# BT_2498, Putative outer membrane efflux protein, Bacteroides thetaiotaomicron

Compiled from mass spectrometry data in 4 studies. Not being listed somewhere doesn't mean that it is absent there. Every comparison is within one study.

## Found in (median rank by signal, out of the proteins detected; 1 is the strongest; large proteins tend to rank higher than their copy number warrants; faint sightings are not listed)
* cultured cells	no. 1300 of 2000 (2 studies, 1100 to 1500)

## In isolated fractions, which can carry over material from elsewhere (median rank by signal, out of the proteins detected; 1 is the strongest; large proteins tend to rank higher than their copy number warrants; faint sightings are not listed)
* cultured cells, membranes	no. 660 of 3200 (1 study)

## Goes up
* outer membrane vesicles from cultures of Bacteroides thetaiotaomicron VPI-5482; glucose-6-phosphate dehydrogenase (BT1221) deletion vs wild type: 1.6× (n=5)